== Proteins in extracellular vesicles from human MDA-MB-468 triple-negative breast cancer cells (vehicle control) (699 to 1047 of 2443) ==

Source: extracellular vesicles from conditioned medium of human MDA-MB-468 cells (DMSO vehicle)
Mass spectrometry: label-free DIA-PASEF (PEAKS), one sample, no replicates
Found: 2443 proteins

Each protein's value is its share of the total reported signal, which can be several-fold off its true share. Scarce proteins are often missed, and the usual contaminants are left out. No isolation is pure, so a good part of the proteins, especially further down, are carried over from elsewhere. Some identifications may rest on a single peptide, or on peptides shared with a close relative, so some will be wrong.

Low-density lipoprotein receptor (LDLR)  150 ppm
Protein-L-isoaspartate(D-aspartate) O-methyltransferase (PCMT1)  150 ppm
Protein disulfide-isomerase (P4HB)  150 ppm
Prostasin (PRSS8)  150 ppm
Asparagine synthetase [glutamine-hydrolyzing] (ASNS)  150 ppm
RuvB-like 1 (RUVBL1)  150 ppm
Merlin (NF2)  150 ppm
Protein eva-1 homolog A (EVA1A)  150 ppm
Phospholipid phosphatase 3 (PLPP3)  150 ppm
Endophilin-A2 (SH3GL1)  140 ppm
SHC-transforming protein 1 (SHC1)  140 ppm
Dolichyl-diphosphooligosaccharide--protein glycosyltransferase subunit 1 (RPN1)  140 ppm
Ly6/PLAUR domain-containing protein 3 (LYPD3)  140 ppm
Cullin-associated NEDD8-dissociated protein 1 (CAND1)  140 ppm
Excitatory amino acid transporter 4 (SLC1A6)  140 ppm
Proteasome subunit alpha type-2 (PSMA2)  140 ppm
Thioredoxin domain-containing protein 17 (TXNDC17)  140 ppm
Unconventional myosin-X (MYO10)  140 ppm
Myotrophin (MTPN)  140 ppm
Myosin regulatory light chain 12A (MYL12A)  140 ppm
Eukaryotic initiation factor 4A-I (EIF4A1)  140 ppm
Neutrophil gelatinase-associated lipocalin (LCN2)  140 ppm
Lamin-B1 (LMNB1)  140 ppm
Exocyst complex component 8 (EXOC8)  140 ppm
N-acetylneuraminate-9-phosphate synthase (NANS)  140 ppm
F-actin-uncapping protein LRRC16A (CARMIL1)  140 ppm
Small ribosomal subunit protein uS2 (RPSA)  140 ppm
AP-1 complex subunit beta-1 (AP1B1)  140 ppm
Prefoldin subunit 3 (VBP1)  130 ppm
Large ribosomal subunit protein eL30 (RPL30)  130 ppm
Ubiquitin thioesterase OTUB1 (OTUB1)  130 ppm
Large ribosomal subunit protein uL5 (RPL11)  130 ppm
Charged multivesicular body protein 4b (CHMP4B)  130 ppm
Transmembrane protein 51 (TMEM51)  130 ppm
C-1-tetrahydrofolate synthase, cytoplasmic (MTHFD1)  130 ppm
DNA repair nuclease/redox regulator APEX1 (APEX1)  130 ppm
Beta-2-syntrophin (SNTB2)  130 ppm
Sodium/potassium-transporting ATPase subunit alpha-2 (ATP1A2)  130 ppm
Palmitoyl-protein thioesterase 1 (PPT1)  130 ppm
Monocarboxylate transporter 1 (SLC16A1)  130 ppm
Calcyclin-binding protein (CACYBP)  130 ppm
Proteasome subunit alpha type-6 (PSMA6)  130 ppm
Integrin beta-8 (ITGB8)  130 ppm
EF-hand calcium-binding domain-containing protein 14 (EFCAB14)  130 ppm
Sodium- and chloride-dependent glycine transporter 1 (SLC6A9)  130 ppm
Protein PALS2 (PALS2)  130 ppm
Elongin-C (ELOC)  130 ppm
Dynamin-2 (DNM2)  130 ppm
Collagen alpha-1(I) chain (COL1A1)  130 ppm
Signal peptide peptidase-like 2A (SPPL2A)  130 ppm
Malignant T-cell-amplified sequence 1 (MCTS1)  130 ppm
Eukaryotic translation initiation factor 3 subunit I (EIF3I)  130 ppm
Ras-related protein Rab-3D (RAB3D)  130 ppm
Glutathione synthetase (GSS)  130 ppm
Protein phosphatase 3 catalytic subunit alpha (PPP3CA)  130 ppm
Thioredoxin reductase 1, cytoplasmic (TXNRD1)  130 ppm
Large ribosomal subunit protein uL3 (RPL3)  130 ppm
Ras-related protein Rab-12 (RAB12)  130 ppm
Exocyst complex component 3 (EXOC3)  130 ppm
Catechol O-methyltransferase (COMT)  130 ppm
Drebrin-like protein (DBNL)  130 ppm
Stomatin-like protein 3 (STOML3)  130 ppm
Ras-related protein Ral-B (RALB)  130 ppm
Putative protein FAM10A5 (ST13P5)  130 ppm
Ras-related protein Rab-5B (RAB5B)  130 ppm
Calpastatin (CAST)  130 ppm
26S proteasome regulatory subunit 6A (PSMC3)  130 ppm
Desmoglein-2 (DSG2)  120 ppm
Claudin domain-containing protein 1 (CLDND1)  120 ppm
UMP-CMP kinase (CMPK1)  120 ppm
182 kDa tankyrase-1-binding protein (TNKS1BP1)  120 ppm
Phosphatidylinositol 4-kinase alpha (PI4KA)  120 ppm
Leukotriene A-4 hydrolase (LTA4H)  120 ppm
Nicotinate-nucleotide pyrophosphorylase [carboxylating] (QPRT)  120 ppm
Golgi membrane protein 1 (GOLM1)  120 ppm
MAGUK p55 subfamily member 7 (MPP7)  120 ppm
NADH-cytochrome b5 reductase 3 (CYB5R3)  120 ppm
Retinol-binding protein 1 (RBP1)  120 ppm
Calcium-binding protein 39-like (CAB39L)  120 ppm
Tight junction protein 2 (TJP2)  120 ppm
Neuroplastin (NPTN)  120 ppm
Ras-related protein Rab-5A (RAB5A)  120 ppm
Clusterin (CLU)  120 ppm
Vacuolar protein sorting-associated protein 35 (VPS35)  120 ppm
Vacuolar protein-sorting-associated protein 36 (VPS36)  120 ppm
3'(2'),5'-bisphosphate nucleotidase 1 (BPNT1)  120 ppm
Uncharacterized protein C4orf54 (C4orf54)  120 ppm
Coronin-1C (CORO1C)  120 ppm
Glucosidase 2 subunit beta (PRKCSH)  120 ppm
Transmembrane protease serine 2 (TMPRSS2)  120 ppm
Lanosterol synthase (LSS)  120 ppm
Nuclear transport factor 2 (NUTF2)  120 ppm
Bifunctional glutamate/proline--tRNA ligase (EPRS1)  120 ppm
Ras-related protein Rab-2A (RAB2A)  120 ppm
Ras-related protein R-Ras (RRAS)  120 ppm
Vacuolar protein sorting-associated protein 26A (VPS26A)  120 ppm
Serine/threonine-protein kinase 24 (STK24)  110 ppm
45 kDa calcium-binding protein (SDF4)  110 ppm
Heat shock protein 105 kDa (HSPH1)  110 ppm
Prominin-1 (PROM1)  110 ppm
Threonine--tRNA ligase 2, cytoplasmic (TARS3)  110 ppm
Kunitz-type protease inhibitor 1 (SPINT1)  110 ppm
Spermine synthase (SMS)  110 ppm
Tight junction protein 1 (TJP1)  110 ppm
Alpha-actinin-1 (ACTN1)  110 ppm
Lysosomal cobalamin transport escort protein LMBD1 (LMBRD1)  110 ppm
Ran-specific GTPase-activating protein (RANBP1)  110 ppm
Prefoldin subunit 1 (PFDN1)  110 ppm
Soluble calcium-activated nucleotidase 1 (CANT1)  110 ppm
Growth factor receptor-bound protein 2 (GRB2)  110 ppm
Actin-binding protein WASF3 (WASF3)  110 ppm
RING finger protein 223 (RNF223)  110 ppm
Atlastin-3 (ATL3)  110 ppm
Small ribosomal subunit protein eS26 (RPS26)  110 ppm
Calcium-regulated heat-stable protein 1 (CARHSP1)  110 ppm
26S proteasome non-ATPase regulatory subunit 7 (PSMD7)  110 ppm
Proteasome subunit alpha type-5 (PSMA5)  110 ppm
Large ribosomal subunit protein uL6 (RPL9)  110 ppm
Cation-independent mannose-6-phosphate receptor (IGF2R)  110 ppm
Vesicle-associated membrane protein 8 (VAMP8)  110 ppm
Leucyl-cystinyl aminopeptidase (LNPEP)  110 ppm
Tumor necrosis factor receptor superfamily member 12A (TNFRSF12A)  110 ppm
Small ribosomal subunit protein uS17 (RPS11)  110 ppm
Charged multivesicular body protein 2a (CHMP2A)  110 ppm
T-cell immunomodulatory protein (ITFG1)  110 ppm
Centrosomal protein of 55 kDa (CEP55)  110 ppm
Protein FAM177A1 (FAM177A1)  110 ppm
Actin-related protein 2/3 complex subunit 5 (ARPC5)  110 ppm
Adhesion G protein-coupled receptor E2 (ADGRE2)  100 ppm
Small ribosomal subunit protein eS12 (RPS12)  100 ppm
Tyrosine-protein kinase Lyn (LYN)  100 ppm
Interleukin-10 receptor subunit beta (IL10RB)  100 ppm
Hypoxia up-regulated protein 1 (HYOU1)  100 ppm
Choline/ethanolamine transporter FLVCR1 (FLVCR1)  100 ppm
Myelin protein zero-like protein 2 (MPZL2)  100 ppm
Galectin-3 (LGALS3)  100 ppm
Clathrin light chain A (CLTA)  100 ppm
Aldo-keto reductase family 1 member B1 (AKR1B1)  100 ppm
Glucosamine 6-phosphate N-acetyltransferase (GNPNAT1)  100 ppm
Glutathione S-transferase omega-1 (GSTO1)  100 ppm
GMP synthase [glutamine-hydrolyzing] (GMPS)  100 ppm
Lysine--tRNA ligase (KARS1)  100 ppm
Lysophosphatidic acid receptor 2 (LPAR2)  100 ppm
Transmembrane protein 132A (TMEM132A)  100 ppm
Ephrin type-A receptor 4 (EPHA4)  100 ppm
Cyclin-dependent kinase 1 (CDK1)  100 ppm
Prefoldin subunit 2 (PFDN2)  100 ppm
Disheveled-associated activator of morphogenesis 1 (DAAM1)  100 ppm
D-dopachrome decarboxylase-like protein (DDTL)  100 ppm
Poly(rC)-binding protein 2 (PCBP2)  100 ppm
Protein phosphatase methylesterase 1 (PPME1)  100 ppm
Tetraspanin-17 (TSPAN17)  99 ppm
Secreted frizzled-related protein 1 (SFRP1)  99 ppm
Hepatoma-derived growth factor (HDGF)  99 ppm
Exocyst complex component 6B (EXOC6B)  99 ppm
Nucleoside diphosphate kinase A (NME1)  98 ppm
Synaptotagmin-7 (SYT7)  98 ppm
Peptidyl-prolyl cis-trans isomerase A-like 4G (PPIAL4G)  98 ppm
Misshapen-like kinase 1 (MINK1)  98 ppm
CAAX prenyl protease 1 homolog (ZMPSTE24)  98 ppm
Protein YIPF3 (YIPF3)  98 ppm
ATP-dependent RNA helicase DDX3X (DDX3X)  98 ppm
Disco-interacting protein 2 homolog C (DIP2C)  98 ppm
Glutaredoxin-3 (GLRX3)  98 ppm
ADP-sugar pyrophosphatase (NUDT5)  98 ppm
Protein Z-dependent protease inhibitor (SERPINA10)  97 ppm
LIM and senescent cell antigen-like-containing domain protein 1 (LIMS1)  97 ppm
Small ribosomal subunit protein eS24 (RPS24)  97 ppm
Rab11 family-interacting protein 1 (RAB11FIP1)  96 ppm
Desmocollin-2 (DSC2)  96 ppm
Target of Myb1 membrane trafficking protein (TOM1)  96 ppm
Sodium- and chloride-dependent neutral and basic amino acid transporter B(0+) (SLC6A14)  96 ppm
Lymphocyte function-associated antigen 3 (CD58)  96 ppm
Sodium/glucose cotransporter 1 (SLC5A1)  95 ppm
Folate receptor alpha (FOLR1)  95 ppm
Syndecan-4 (SDC4)  95 ppm
Large ribosomal subunit protein eL21 (RPL21)  95 ppm
Sodium-coupled neutral amino acid symporter 1 (SLC38A1)  95 ppm
Alcohol dehydrogenase class-3 (ADH5)  95 ppm
Ragulator complex protein LAMTOR2 (LAMTOR2)  95 ppm
Cysteine and histidine-rich domain-containing protein 1 (CHORDC1)  94 ppm
Anoctamin-1 (ANO1)  94 ppm
Phosphatidylinositol-binding clathrin assembly protein (PICALM)  93 ppm
Syntaxin-6 (STX6)  93 ppm
Adenosine kinase (ADK)  92 ppm
Ras-related protein Rab-3A (RAB3A)  92 ppm
General transcription factor 3C polypeptide 4 (GTF3C4)  92 ppm
Neurogenic locus notch homolog protein 1 (NOTCH1)  92 ppm
E3 ubiquitin-protein ligase RNF149 (RNF149)  92 ppm
Tyrosine-protein kinase JAK1 (JAK1)  92 ppm
Diphosphomevalonate decarboxylase (MVD)  92 ppm
Abl interactor 2 (ABI2)  92 ppm
Nuclear migration protein nudC (NUDC)  91 ppm
Tetraspanin-1 (TSPAN1)  91 ppm
Lysosomal acid phosphatase (ACP2)  91 ppm
STE20-like serine/threonine-protein kinase (SLK)  90 ppm
Adenylosuccinate synthetase isozyme 2 (ADSS2)  90 ppm
RuvB-like 2 (RUVBL2)  89 ppm
Cytosol aminopeptidase (LAP3)  89 ppm
Proto-oncogene tyrosine-protein kinase Src (SRC)  89 ppm
Calcium-transporting ATPase type 2C member 1 (ATP2C1)  89 ppm
EF-hand domain-containing protein D1 (EFHD1)  89 ppm
Lupus La protein (SSB)  89 ppm
Mannosyl-oligosaccharide 1,2-alpha-mannosidase IA (MAN1A1)  89 ppm
Flavin reductase (NADPH) (BLVRB)  88 ppm
Claudin-8 (CLDN8)  88 ppm
Vacuolar protein sorting-associated protein 29 (VPS29)  88 ppm
E3 ubiquitin-protein ligase DTX4 (DTX4)  87 ppm
Polyamine-transporting ATPase 13A3 (ATP13A3)  87 ppm
Eukaryotic translation initiation factor 3 subunit G (EIF3G)  87 ppm
Ankyrin-3 (ANK3)  87 ppm
Heterogeneous nuclear ribonucleoproteins A2/B1 (HNRNPA2B1)  87 ppm
Diacylglycerol lipase-beta (DAGLB)  86 ppm
Alpha-mannosidase 2 (MAN2A1)  86 ppm
Metal cation symporter ZIP14 (SLC39A14)  85 ppm
Large ribosomal subunit protein eL19 (RPL19)  85 ppm
Isopentenyl-diphosphate Delta-isomerase 1 (IDI1)  85 ppm
Eukaryotic translation initiation factor 5 (EIF5)  85 ppm
S-methyl-5'-thioadenosine phosphorylase (MTAP)  84 ppm
E3 ubiquitin-protein ligase Itchy homolog (ITCH)  84 ppm
Ubiquitin domain-containing protein 2 (UBTD2)  83 ppm
Sodium-dependent phosphate transporter 2 (SLC20A2)  83 ppm
Barrier-to-autointegration factor (BANF1)  83 ppm
Nectin-1 (NECTIN1)  83 ppm
1-phosphatidylinositol 4,5-bisphosphate phosphodiesterase beta-3 (PLCB3)  83 ppm
Lumican (LUM)  82 ppm
Probable E3 ubiquitin-protein ligase IRF2BPL (IRF2BPL)  81 ppm
Vesicle-associated membrane protein-associated protein A (VAPA)  81 ppm
Gamma-glutamyl hydrolase (GGH)  81 ppm
Acylamino-acid-releasing enzyme (APEH)  81 ppm
Heat shock 70 kDa protein 13 (HSPA13)  81 ppm
Microtubule-associated protein RP/EB family member 1 (MAPRE1)  81 ppm
Endosome/lysosome-associated apoptosis and autophagy regulator 1 (ELAPOR1)  80 ppm
Small ribosomal subunit protein uS19 (RPS15)  80 ppm
Integral membrane protein 2B (ITM2B)  80 ppm
Ubiquitin-conjugating enzyme E2 D2 (UBE2D2)  80 ppm
S-formylglutathione hydrolase (ESD)  80 ppm
Extended synaptotagmin-1 (ESYT1)  80 ppm
Claudin-23 (CLDN23)  80 ppm
Ras-related protein Rab-6A (RAB6A)  79 ppm
Beta-secretase 2 (BACE2)  79 ppm
Proteasome subunit alpha type-3 (PSMA3)  79 ppm
GTPase HRas (HRAS)  79 ppm
26S proteasome regulatory subunit 10B (PSMC6)  78 ppm
Proliferation-associated protein 2G4 (PA2G4)  78 ppm
Glutathione hydrolase 1 proenzyme (GGT1)  78 ppm
ATP-dependent RNA helicase DDX1 (DDX1)  78 ppm
Protein disulfide-isomerase A4 (PDIA4)  78 ppm
Ras GTPase-activating-like protein IQGAP3 (IQGAP3)  78 ppm
Heme-binding protein 1 (HEBP1)  77 ppm
AP-2 complex subunit mu (AP2M1)  77 ppm
Sulfhydryl oxidase 2 (QSOX2)  77 ppm
Importin-7 (IPO7)  77 ppm
Protocadherin Fat 1 (FAT1)  76 ppm
Small ubiquitin-related modifier 2 (SUMO2)  76 ppm
Putative HLA class I histocompatibility antigen, alpha chain H (HLA-H)  75 ppm
Large ribosomal subunit protein uL11 (RPL12)  75 ppm
Ras-related C3 botulinum toxin substrate 2 (RAC2)  74 ppm
Solute carrier family 28 member 3 (SLC28A3)  74 ppm
Xaa-Pro dipeptidase (PEPD)  74 ppm
Paxillin (PXN)  74 ppm
Vacuolar protein sorting-associated protein 4A (VPS4A)  74 ppm
Putative glutathione hydrolase 3 proenzyme (GGT3P)  74 ppm
Tyrosine-protein kinase Fyn (FYN)  74 ppm
Inosine triphosphate pyrophosphatase (ITPA)  74 ppm
Growth hormone-regulated TBC protein 1 (GRTP1)  74 ppm
Eukaryotic translation initiation factor 3 subunit L (EIF3L)  73 ppm
7-dehydrocholesterol reductase (DHCR7)  73 ppm
Toll-interacting protein (TOLLIP)  73 ppm
Palmitoyltransferase ZDHHC20 (ZDHHC20)  73 ppm
Scaffold protein ILK (ILK)  73 ppm
Polypeptide N-acetylgalactosaminyltransferase 3 (GALNT3)  73 ppm
Glutamine--fructose-6-phosphate aminotransferase [isomerizing] 1 (GFPT1)  73 ppm
DNA damage-binding protein 1 (DDB1)  72 ppm
U6 snRNA-associated Sm-like protein LSm2 (LSM2)  72 ppm
TBC1 domain family member 10B (TBC1D10B)  72 ppm
Hsp70-binding protein 1 (HSPBP1)  72 ppm
ATP-dependent RNA helicase DDX3Y (DDX3Y)  72 ppm
Leukocyte surface antigen CD47 (CD47)  71 ppm
Tetranectin (CLEC3B)  71 ppm
G protein-regulated inducer of neurite outgrowth 1 (GPRIN1)  71 ppm
26S proteasome regulatory subunit 4 (PSMC1)  71 ppm
Ubiquitin-like protein NEDD8 (NEDD8)  71 ppm
Serine/threonine-protein kinase PAK 4 (PAK4)  71 ppm
Large ribosomal subunit protein uL14 (RPL23)  71 ppm
Histidine--tRNA ligase, cytoplasmic (HARS1)  70 ppm
Omega-amidase NIT2 (NIT2)  70 ppm
Serine incorporator 5 (SERINC5)  70 ppm
Large ribosomal subunit protein uL15 (RPL27A)  70 ppm
Tryptophan--tRNA ligase, cytoplasmic (WARS1)  70 ppm
Serine/threonine-protein kinase N2 (PKN2)  70 ppm
Ras-related protein Rab-22A (RAB22A)  70 ppm
Ganglioside GM2 activator (GM2A)  70 ppm
Long-chain-fatty-acid--CoA ligase 4 (ACSL4)  69 ppm
Nuclear autoantigenic sperm protein (NASP)  69 ppm
Signal recognition particle 14 kDa protein (SRP14)  69 ppm
Disintegrin and metalloproteinase domain-containing protein 17 (ADAM17)  69 ppm
Large ribosomal subunit protein eL27 (RPL27)  69 ppm
Tetraspanin-13 (TSPAN13)  68 ppm
Protein NDRG3 (NDRG3)  68 ppm
Rhotekin (RTKN)  68 ppm
Plakophilin-4 (PKP4)  68 ppm
Coiled-coil and C2 domain-containing protein 1A (CC2D1A)  68 ppm
SCY1-like protein 2 (SCYL2)  68 ppm
Proton-coupled zinc antiporter SLC30A1 (SLC30A1)  68 ppm
Ras GTPase-activating protein-binding protein 1 (G3BP1)  68 ppm
Tumor protein D52 (TPD52)  67 ppm
Butyrophilin subfamily 2 member A2 (BTN2A2)  67 ppm
Elongation factor 1-delta (EEF1D)  67 ppm
Ras GTPase-activating protein nGAP (RASAL2)  67 ppm
Methionine--tRNA ligase, cytoplasmic (MARS1)  67 ppm
Kinesin-1 heavy chain (KIF5B)  67 ppm
LHFPL tetraspan subfamily member 2 protein (LHFPL2)  67 ppm
Inositol polyphosphate-5-phosphatase A (INPP5A)  66 ppm
Transmembrane emp24 domain-containing protein 10 (TMED10)  66 ppm
FERM, ARHGEF and pleckstrin domain-containing protein 2 (FARP2)  66 ppm
SH3 domain-binding glutamic acid-rich-like protein 3 (SH3BGRL3)  66 ppm
Guanine nucleotide-binding protein G(i) subunit alpha-1 (GNAI1)  66 ppm
Casein kinase II subunit alpha (CSNK2A1)  65 ppm
Disks large homolog 3 (DLG3)  65 ppm
Crk-like protein (CRKL)  65 ppm
Hepatocyte growth factor activator serine protease (HGFAC)  65 ppm
Phosphoglycerate mutase 2 (PGAM2)  65 ppm
Inactive rhomboid protein 2 (RHBDF2)  64 ppm
AP-3 complex subunit beta-2 (AP3B2)  64 ppm
Histone acetyltransferase type B catalytic subunit (HAT1)  64 ppm
Serine/threonine-protein phosphatase 2A activator (PTPA)  64 ppm
ATP-binding cassette sub-family E member 1 (ABCE1)  64 ppm
Twinfilin-2 (TWF2)  64 ppm
Tubulin-folding cofactor B (TBCB)  64 ppm
T-complex protein 1 subunit zeta-2 (CCT6B)  64 ppm
Adenylate kinase 2, mitochondrial (AK2)  63 ppm
Myosin-10 (MYH10)  63 ppm
Neural proliferation differentiation and control protein 1 (NPDC1)  63 ppm
C-terminal-binding protein 1 (CTBP1)  63 ppm
Probable phospholipid-transporting ATPase IIA (ATP9A)  63 ppm
Unconventional myosin-Ig (MYO1G)  63 ppm
Septin-6 (SEPTIN6)  62 ppm
Hydroxymethylglutaryl-CoA synthase, mitochondrial (HMGCS2)  62 ppm
Uncharacterized protein KIAA2013 (KIAA2013)  62 ppm
Peptidyl-prolyl cis-trans isomerase FKBP1A (FKBP1A)  62 ppm
Beta-actin-like protein 2 (ACTBL2)  62 ppm
Ubiquitin-like protein ISG15 (ISG15)  62 ppm
Ceruloplasmin (CP)  62 ppm
Zinc transporter ZIP10 (SLC39A10)  61 ppm
Heterogeneous nuclear ribonucleoprotein F (HNRNPF)  61 ppm
Creatine kinase U-type, mitochondrial (CKMT1A)  61 ppm
AH receptor-interacting protein (AIP)  61 ppm
Large ribosomal subunit protein uL1 (RPL10A)  61 ppm